Proteins in the culture supernatant of human N/TERT keratinocytes carrying an empty retroviral vector, grown on fibronectin (1 to 369 of 739)

N/TERT cells are human epidermal keratinocytes immortalized with telomerase. Here they were transduced with the empty pLXSN retroviral vector, selected with G418 as a pooled population, and grown for 96 h on fibronectin-coated dishes. The conditioned medium was then collected, concentrated and analysed by label-free mass spectrometry. These cells serve as the control for keratinocytes expressing the E7 oncoprotein of the skin-associated human papillomavirus type 8.

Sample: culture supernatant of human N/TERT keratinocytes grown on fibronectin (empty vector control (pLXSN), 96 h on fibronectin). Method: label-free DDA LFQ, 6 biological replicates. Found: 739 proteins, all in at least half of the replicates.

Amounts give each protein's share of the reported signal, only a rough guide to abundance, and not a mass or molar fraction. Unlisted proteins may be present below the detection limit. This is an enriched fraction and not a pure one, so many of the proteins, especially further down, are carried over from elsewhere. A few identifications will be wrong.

| Gene name | Accession | Abundance (ppm) | Found in |
| --- | --- | --- | --- |
| FN1 | P02751 | 130000 | 6/6 |
| THBS1 | P07996 | 110000 | 6/6 |
| ACTG1 | P63261 | 32000 | 6/6 |
| SERPINE1 | P05121 | 20000 | 6/6 |
| LAMC2 | Q13753 | 17000 | 6/6 |
| ALDOA | P04075 | 16000 | 6/6 |
| HSPA5 | P11021 | 15000 | 6/6 |
| LAMA3 | Q16787 | 13000 | 6/6 |
| UCHL1 | P09936 | 13000 | 6/6 |
| TGFBI | Q15582 | 13000 | 6/6 |
| PCSK9 | Q8NBP7 | 11000 | 6/6 |
| VIM | P08670 | 10000 | 6/6 |
| PKM | H3BQ34 | 10000 | 6/6 |
| B2M | P61769 | 10000 | 6/6 |
| HSP90AA1 | P07900 | 9000 | 6/6 |
| PGAM1 | P18669 | 8500 | 6/6 |
| PDIA3 | P30101 | 8400 | 6/6 |
| HSPA8 | P11142 | 8200 | 6/6 |
| AGRN | O00468 | 8200 | 6/6 |
| TPI1 | P60174 | 8000 | 6/6 |
| ENO1 | P06733 | 7800 | 6/6 |
| MDH1 | P40925 | 7000 | 6/6 |
| APP | P05067 | 6500 | 6/6 |
| NME1-NME2 | Q32Q12 | 6300 | 6/6 |
| LAMB3 | Q13751 | 6100 | 6/6 |
| IGFBP7 | Q16270 | 6100 | 6/6 |
| P4HB | P07237 | 6000 | 6/6 |
| GDI2 | P50395 | 5800 | 6/6 |
| PPIA | P62937 | 5800 | 6/6 |
| TPM3 | A0A087WWU8 | 5800 | 6/6 |
| PARK7 | Q99497 | 5700 | 6/6 |
| YWHAE | P62258 | 5700 | 6/6 |
| CLSTN1 | O94985 | 5600 | 6/6 |
| YWHAG | P61981 | 5300 | 6/6 |
| CST3 | P01034 | 5200 | 6/6 |
| HSP90B1 | P14625 | 4900 | 6/6 |
| VCL | P18206 | 4800 | 6/6 |
| PRDX1 | Q06830 | 4700 | 6/6 |
| YWHAZ | P63104 | 4700 | 6/6 |
| KRT5 | P13647 | 4600 | 6/6 |
| SPARC | P09486 | 4600 | 6/6 |
| MSN | P26038 | 4100 | 6/6 |
| TIMP1 | P01033 | 3900 | 6/6 |
| ALDOC | P09972 | 3500 | 6/6 |
| CD44 | P16070 | 3400 | 6/6 |
| TUBA1B | P68363 | 3400 | 6/6 |
| TPM1 | P09493 | 3300 | 6/6 |
| PLAU | P00749 | 3200 | 6/6 |
| NUCB1 | Q02818 | 3200 | 6/6 |
| GNL1 | P36915 | 3200 | 6/6 |
| GPC1 | P35052 | 3100 | 6/6 |
| CCN1 | O00622 | 3000 | 6/6 |
| TAGLN | Q01995 | 3000 | 6/6 |
| HNRNPA2B1 | P22626 | 2900 | 6/6 |
| FSTL3 | O95633 | 2900 | 6/6 |
| CALR | P27797 | 2900 | 6/6 |
| KRT14 | P02533 | 2900 | 6/6 |
| ANXA2/ANXA2P2 | P07355 | 2800 | 6/6 |
| TPM4 | P67936 | 2800 | 6/6 |
| ATP5F1B | P06576 | 2800 | 6/6 |
| HSPA1B/HSPA1A | P0DMV9 | 2700 | 6/6 |
| EFEMP1 | Q12805 | 2700 | 6/6 |
| TUBB4B/TUBB4A | P68371 | 2700 | 6/6 |
| KRT17 | Q04695 | 2700 | 6/6 |
| LGALS3BP | Q08380 | 2700 | 6/6 |
| HSPG2 | P98160 | 2600 | 6/6 |
| SDC4 | P31431 | 2500 | 6/6 |
| PSMA6 | P60900 | 2500 | 6/6 |
| EEF1A1P5/EEF1A1 | Q5VTE0 | 2500 | 6/6 |
| TMSB4X | P62328 | 2400 | 6/6 |
| DPYSL2 | Q16555 | 2400 | 6/6 |
| GDI1 | P31150 | 2400 | 6/6 |
| EEF2 | P13639 | 2400 | 6/6 |
| LAMC1 | P11047 | 2300 | 6/6 |
| ACTC1/ACTA1 | P68032 | 2300 | 6/6 |
| DKK1 | O94907 | 2300 | 6/6 |
| YWHAQ | P27348 | 2300 | 6/6 |
| TINAGL1 | Q9GZM7 | 2300 | 6/6 |
| TALDO1 | P37837 | 2200 | 6/6 |
| CFL1 | P23528 | 2200 | 6/6 |
| KRT10 | P13645 | 2200 | 6/6 |
| GAPDH | P04406 | 2200 | 6/6 |
| EZR | P15311 | 2200 | 6/6 |
| KRT1 | P04264 | 2200 | 6/6 |
| SFN | P31947 | 2100 | 6/6 |
| NPM1 | P06748 | 2100 | 6/6 |
| MSLN | Q13421 | 2100 | 6/6 |
| TLN1 | Q9Y490 | 2100 | 6/6 |
| PEBP1 | P30086 | 2000 | 6/6 |
| CTSZ | Q9UBR2 | 2000 | 6/6 |
| CCN2 | P29279 | 2000 | 6/6 |
| VCP | P55072 | 2000 | 6/6 |
| LDHB | P07195 | 2000 | 6/6 |
| COL17A1 | Q9UMD9 | 2000 | 6/6 |
| CHGA | P10645 | 1900 | 6/6 |
| KRT6A | P02538 | 1900 | 6/6 |
| PGK1 | P00558 | 1900 | 6/6 |
| SH3BGRL3 | Q9H299 | 1900 | 6/6 |
| LAMA5 | O15230 | 1900 | 6/6 |
| LMNA | P02545 | 1900 | 6/6 |
| HSP90AB1 | P08238 | 1800 | 6/6 |
| ALCAM | Q13740 | 1800 | 6/6 |
| ALDH1A1 | P00352 | 1800 | 6/6 |
| TKT | P29401 | 1800 | 6/6 |
| AREG | P15514 | 1800 | 6/6 |
| LAMB1 | P07942 | 1700 | 6/6 |
| PSAP | P07602 | 1700 | 6/6 |
| TDRD15 | B5MCY1 | 1600 | 6/6 |
| FLRT3 | Q9NZU0 | 1600 | 6/6 |
| ALDH18A1 | P54886 | 1600 | 6/6 |
| PPIB | P23284 | 1600 | 6/6 |
| POMC | E9PHK5 | 1600 | 6/6 |
| PSMA2 | P25787 | 1600 | 6/6 |
| HNRNPK | P61978 | 1600 | 6/6 |
| KRT2 | P35908 | 1500 | 6/6 |
| PSMA5 | P28066 | 1500 | 6/6 |
| PSMA1 | P25786 | 1500 | 6/6 |
| ENO2 | P09104 | 1500 | 6/6 |
| ARHGDIA | P52565 | 1500 | 6/6 |
| FLNA | P21333 | 1400 | 6/6 |
| HTRA1 | Q92743 | 1400 | 6/6 |
| LGALS1 | P09382 | 1400 | 6/6 |
| HLA-C | P10321 | 1400 | 6/6 |
| AHCY | P23526 | 1400 | 6/6 |
| PSMA7 | O14818 | 1400 | 6/6 |
| WDR1 | O75083 | 1400 | 6/6 |
| CALM3/CALM2/CALM1 | P0DP25 | 1400 | 6/6 |
| LDHA | P00338 | 1400 | 6/6 |
| AKR1A1 | P14550 | 1300 | 6/6 |
| PCMT1 | P22061 | 1300 | 6/6 |
| FMOD | Q06828 | 1300 | 6/6 |
| KRT9 | P35527 | 1300 | 6/6 |
| YWHAH | Q04917 | 1200 | 6/6 |
| ACTN4 | O43707 | 1200 | 6/6 |
| APLP2 | Q06481 | 1200 | 6/6 |
| COTL1 | Q14019 | 1200 | 6/6 |
| CRK | P46108 | 1200 | 6/6 |
| ALPP/ALPG | P05187 | 1100 | 6/6 |
| EIF4A2 | Q14240 | 1100 | 6/6 |
| TMSB10 | P63313 | 1100 | 6/6 |
| UBA1 | P22314 | 1100 | 6/6 |
| HSPD1 | P10809 | 1100 | 6/6 |
| DAG1 | Q14118 | 1000 | 6/6 |
| STIP1 | P31948 | 1000 | 6/6 |
| UBE2V2 | Q15819 | 1000 | 6/6 |
| ADH5 | P11766 | 1000 | 6/6 |
| GLUD1/GLUD2 | P00367 | 1000 | 6/6 |
| FKBP1A | P62942 | 1000 | 6/6 |
| FSTL1 | Q12841 | 990 | 6/6 |
| EFNB1 | P98172 | 990 | 6/6 |
| PTPRK | Q15262 | 980 | 6/6 |
| SCG2 | P13521 | 960 | 6/6 |
| FST | P19883 | 960 | 6/6 |
| PRDX6 | P30041 | 960 | 6/6 |
| RAB11B/RAB11A | Q15907 | 950 | 6/6 |
| DPYSL3 | Q14195 | 940 | 6/6 |
| IGFBP5 | P24593 | 930 | 6/6 |
| CPE | P16870 | 920 | 6/6 |
| HNRNPU | Q00839 | 910 | 6/6 |
| PLD3 | Q8IV08 | 910 | 6/6 |
| ENO3 | P13929 | 900 | 6/6 |
| MDH2 | P40926 | 890 | 6/6 |
| TNFRSF12A | Q9NP84 | 890 | 6/6 |
| HSPE1 | P61604 | 890 | 6/6 |
| SEMA7A | O75326 | 890 | 6/6 |
| TIMP2 | P16035 | 890 | 6/6 |
| MFAP5 | Q13361 | 880 | 6/6 |
| CTSB | P07858 | 860 | 6/6 |
| PSMA3 | P25788 | 850 | 6/6 |
| EEF1G | P26641 | 850 | 6/6 |
| GAS6 | Q14393 | 840 | 6/6 |
| GSTP1 | P09211 | 840 | 6/6 |
| PLTP | P55058 | 830 | 6/6 |
| SERPINE2 | P07093 | 830 | 6/6 |
| ITGB4 | P16144 | 800 | 6/6 |
| NUCKS1 | Q9H1E3 | 790 | 6/6 |
| PTMA | P06454 | 790 | 6/6 |
| SPINT1 | O43278 | 790 | 6/6 |
| PCBP1 | Q15365 | 770 | 6/6 |
| PTPRF | P10586 | 740 | 6/6 |
| PROCR | Q9UNN8 | 740 | 6/6 |
| AKR1B1 | P15121 | 740 | 6/6 |
| MYL6 | P60660 | 720 | 6/6 |
| AMIGO2 | Q86SJ2 | 720 | 6/6 |
| MFAP2 | P55001 | 720 | 6/6 |
| ATP6V1A | P38606 | 710 | 6/6 |
| PRDX2 | P32119 | 710 | 6/6 |
| TXN | P10599 | 710 | 6/6 |
| DSC3 | Q14574 | 710 | 6/6 |
| STC2 | O76061 | 690 | 6/6 |
| DDX39B/DDX39A | Q13838 | 690 | 6/6 |
| VAT1 | Q99536 | 680 | 6/6 |
| HSPB1 | P04792 | 680 | 6/6 |
| QDPR | P09417 | 670 | 6/6 |
| APOE | P02649 | 670 | 6/6 |
| NEDD8 | Q15843 | 660 | 6/6 |
| HSPA9 | P38646 | 660 | 6/6 |
| REPS1 | Q96D71 | 650 | 6/6 |
| GALNT2 | Q10471 | 650 | 6/6 |
| YWHAB | P31946 | 640 | 6/6 |
| CCDC66 | A2RUB6 | 640 | 5/6 |
| PFN2 | P35080 | 630 | 6/6 |
| SUMO2/SUMO3 | P61956 | 630 | 6/6 |
| CCT8 | P50990 | 620 | 6/6 |
| PTGFRN | Q9P2B2 | 620 | 6/6 |
| COL12A1 | Q99715 | 620 | 6/6 |
| FGFBP1 | Q14512 | 610 | 6/6 |
| SLPI | P03973 | 610 | 6/6 |
| PDIA4 | P13667 | 610 | 6/6 |
| RAN | P62826 | 600 | 6/6 |
| PAFAH1B2 | P68402 | 600 | 6/6 |
| LCP1 | P13796 | 600 | 6/6 |
| PVR | P15151 | 600 | 6/6 |
| PSMB5 | P28074 | 590 | 6/6 |
| PSMB1 | P20618 | 590 | 6/6 |
| DSTN | P60981 | 590 | 6/6 |
| HINT1 | P49773 | 590 | 6/6 |
| PSMB6 | P28072 | 580 | 6/6 |
| KTN1 | Q86UP2 | 580 | 6/6 |
| CLTC | Q00610 | 580 | 6/6 |
| INHBA | P08476 | 580 | 6/6 |
| RAB2A | P61019 | 570 | 6/6 |
| TPT1 | P13693 | 570 | 6/6 |
| PCBD1 | P61457 | 560 | 6/6 |
| IGFBP2 | P18065 | 560 | 6/6 |
| IGSF1 | Q8N6C5 | 560 | 6/6 |
| FBN2 | P35556 | 560 | 6/6 |
| PTK7 | Q13308 | 550 | 6/6 |
| PTMS | P20962 | 550 | 6/6 |
| FABP5 | Q01469 | 540 | 6/6 |
| PPT1 | P50897 | 530 | 6/6 |
| MTAP | Q13126 | 530 | 6/6 |
| MYH9 | P35579 | 530 | 6/6 |
| CNPY2 | Q9Y2B0 | 530 | 6/6 |
| PLEC | Q15149 | 520 | 6/6 |
| SRPX | P78539 | 520 | 6/6 |
| UGP2 | Q16851 | 520 | 6/6 |
| PGAM4 | Q8N0Y7 | 510 | 6/6 |
| TXNL1 | O43396 | 510 | 6/6 |
| CTSC | P53634 | 510 | 6/6 |
| ATP5F1A | P25705 | 510 | 6/6 |
| CNN1 | P51911 | 510 | 6/6 |
| HNRNPA1/HNRNPA1L2 | P09651 | 510 | 6/6 |
| CTSV | O60911 | 510 | 6/6 |
| HDHD2 | Q9H0R4 | 500 | 6/6 |
| AXL | P30530 | 500 | 6/6 |
| GANAB | Q14697 | 500 | 6/6 |
| GSTM3 | P21266 | 500 | 6/6 |
| PPP2R1A | P30153 | 490 | 6/6 |
| EEF1B2 | P24534 | 490 | 6/6 |
| CAPZB | P47756 | 490 | 6/6 |
| GRN | P28799 | 480 | 6/6 |
| BGN | P21810 | 480 | 6/6 |
| NPEPPS | P55786 | 480 | 6/6 |
| TUBB | P07437 | 480 | 6/6 |
| CSF3 | P09919 | 480 | 6/6 |
| PGD | P52209 | 470 | 6/6 |
| PSMA4 | P25789 | 470 | 6/6 |
| PSMB4 | P28070 | 470 | 6/6 |
| TBCA | O75347 | 460 | 6/6 |
| CMPK1 | P30085 | 460 | 6/6 |
| ITGA6 | P23229 | 460 | 6/6 |
| CKB | P12277 | 450 | 6/6 |
| CAT | P04040 | 450 | 6/6 |
| BPNT1 | O95861 | 450 | 6/6 |
| CD59 | P13987 | 440 | 6/6 |
| PRDX4 | Q13162 | 430 | 5/6 |
| PDIA6 | Q15084 | 430 | 6/6 |
| FKBP2 | P26885 | 430 | 6/6 |
| ATIC | P31939 | 420 | 6/6 |
| CMBL | Q96DG6 | 420 | 6/6 |
| VCAN | P13611 | 420 | 6/6 |
| FBLN1 | B1AHL2 | 420 | 6/6 |
| PMP2 | P02689 | 420 | 6/6 |
| KPNB1 | Q14974 | 410 | 6/6 |
| HNRNPC | B4DSU6 | 410 | 6/6 |
| CDH13 | P55290 | 410 | 6/6 |
| PSMB7 | Q99436 | 410 | 6/6 |
| RRBP1 | Q9P2E9 | 410 | 6/6 |
| RAB1A | P62820 | 410 | 6/6 |
| CCT7 | Q99832 | 410 | 6/6 |
| DES | P17661 | 410 | 6/6 |
| FAM3C | Q92520 | 400 | 6/6 |
| H2BC21/H2BC4/H2BC12L/… | Q16778 | 400 | 6/6 |
| AK2 | P54819 | 400 | 6/6 |
| GNPDA2 | Q8TDQ7 | 390 | 6/6 |
| WARS1 | P23381 | 390 | 6/6 |
| COL7A1 | Q02388 | 390 | 6/6 |
| COL14A1 | Q05707 | 390 | 6/6 |
| CAP1 | Q01518 | 390 | 6/6 |
| FH | P07954 | 380 | 6/6 |
| RAB14 | P61106 | 380 | 6/6 |
| NUTF2 | P61970 | 380 | 6/6 |
| ITM2B | Q9Y287 | 380 | 6/6 |
| EEF1A2 | Q05639 | 380 | 6/6 |
| RHOA/RHOC | P61586 | 380 | 6/6 |
| PFN1 | P07737 | 370 | 6/6 |
| AK1 | P00568 | 370 | 6/6 |
| ALDH7A1 | P49419 | 370 | 6/6 |
| CCT5 | P48643 | 370 | 6/6 |
| LDLR | P01130 | 360 | 6/6 |
| ATP6V1B2 | P21281 | 360 | 6/6 |
| SOD2 | P04179 | 360 | 6/6 |
| ECM1 | Q16610 | 350 | 6/6 |
| NCL | P19338 | 350 | 6/6 |
| DKK3 | Q9UBP4 | 350 | 6/6 |
| EPB41L3 | Q9Y2J2 | 350 | 5/6 |
| PAFAH1B3 | Q15102 | 350 | 6/6 |
| S100A2 | P29034 | 350 | 6/6 |
| NPC2 | P61916 | 340 | 6/6 |
| NAXE | Q8NCW5 | 340 | 6/6 |
| HMGB1/HMGB1P1 | P09429 | 340 | 6/6 |
| TAGLN2 | P37802 | 330 | 6/6 |
| DAP | P51397 | 330 | 6/6 |
| CDH1 | P12830 | 330 | 6/6 |
| ACTB | P60709 | 330 | 6/6 |
| MT2A | P02795 | 330 | 6/6 |
| SEPTIN7 | Q16181 | 330 | 6/6 |
| ACO2 | Q99798 | 330 | 6/6 |
| REXO2 | Q9Y3B8 | 330 | 6/6 |
| EIF5A/EIF5AL1/EIF5A2 | P63241 | 320 | 6/6 |
| LOXL2 | Q9Y4K0 | 320 | 6/6 |
| RAB3A | P20336 | 320 | 6/6 |
| ST13/ST13P5 | P50502 | 320 | 6/6 |
| RDX | P35241 | 320 | 6/6 |
| S100A11 | P31949 | 320 | 6/6 |
| PSMD6 | Q15008 | 310 | 6/6 |
| CTSD | P07339 | 310 | 6/6 |
| HSPA4 | P34932 | 310 | 6/6 |
| CCT3 | P49368 | 310 | 6/6 |
| MANF | P55145 | 310 | 6/6 |
| FKBP4 | Q02790 | 310 | 6/6 |
| VAT1L | Q9HCJ6 | 310 | 6/6 |
| HYOU1 | Q9Y4L1 | 310 | 6/6 |
| PDCD6IP | Q8WUM4 | 300 | 6/6 |
| H1-4 | P10412 | 300 | 6/6 |
| QSOX1 | O00391 | 300 | 6/6 |
| TPM2 | P07951 | 300 | 5/6 |
| ALDH9A1 | P49189 | 300 | 6/6 |
| SEPTIN9 | Q9UHD8 | 300 | 6/6 |
| COL4A1/COL4A5 | P02462 | 290 | 6/6 |
| CLEC3B | P05452 | 290 | 6/6 |
| RPS20 | P60866 | 290 | 6/6 |
| SEPTIN11 | Q9NVA2 | 290 | 6/6 |
| SPTBN1 | Q01082 | 290 | 6/6 |
| ELOC | Q15369 | 290 | 6/6 |
| UBE2N | P61088 | 290 | 6/6 |
| FLRT2 | O43155 | 290 | 6/6 |
| KHSRP | Q92945 | 290 | 6/6 |
| SET/SETSIP | Q01105 | 280 | 6/6 |
| GNB1 | P62873 | 280 | 6/6 |
| FLNB | O75369 | 280 | 6/6 |
| GM2A | P17900 | 280 | 6/6 |
| SCG3 | Q8WXD2 | 280 | 6/6 |
| LTBP2 | Q14767 | 280 | 6/6 |
| SPTAN1 | Q13813 | 270 | 6/6 |
| PSMC5 | P62195 | 270 | 6/6 |
| CLIC1 | O00299 | 270 | 6/6 |
| ATP1A1/ATP1A2 | P05023 | 270 | 6/6 |
| CAPZA1 | P52907 | 270 | 6/6 |
| GOT1 | P17174 | 270 | 6/6 |
| TXNRD1 | Q16881 | 270 | 6/6 |
| CAPZA2 | P47755 | 270 | 6/6 |
| LZTFL1 | Q9NQ48 | 270 | 6/6 |
| ACTR2 | P61160 | 270 | 6/6 |
| RPSA | P08865 | 260 | 6/6 |
| JAG1 | P78504 | 260 | 6/6 |
| SERPINB7 | O75635 | 260 | 6/6 |
| DDAH1 | O94760 | 260 | 6/6 |

Values are each protein's share of the total protein signal in the sample, not absolute amounts. Fibronectin leads the list, but part of it may come from the dish coating rather than from the cells. The remaining secreted proteins near the top include thrombospondin-1, PAI-1, TGFBI and the three chains of laminin-332 (LAMA3, LAMB3, LAMC2), the basement-membrane laminin made by basal keratinocytes. Abundant cytosolic enzymes and chaperones such as aldolase, pyruvate kinase, HSP90 and 14-3-3 proteins also appear, which is common in conditioned media and reflects vesicle release or some cell lysis.